== Pseudomonas aeruginosa PA3723 Probable FMN oxidoreductase ==

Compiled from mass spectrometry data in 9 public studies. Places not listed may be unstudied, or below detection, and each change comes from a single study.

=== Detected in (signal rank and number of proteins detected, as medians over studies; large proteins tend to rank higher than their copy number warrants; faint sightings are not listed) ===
- cultured cells | no. 470 of 3100 (8 studies, middle half 290 to 1100)
- cultured cells (Pseudomonas aeruginosa with Pseudomonas phage phiKZ) | no. 1200 of 3300 (1 study)
- cultured cells (Pseudomonas aeruginosa with Pseudomonas phage WCHPA-P1) | no. 2100 of 3400 (1 study)

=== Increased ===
- Pseudomonas aeruginosa clinical isolate LESB58 grown in cation-adjusted Mueller-Hinton broth; hydrogen peroxide (2 h) vs untreated 2 h control: 2.7-fold (n=4)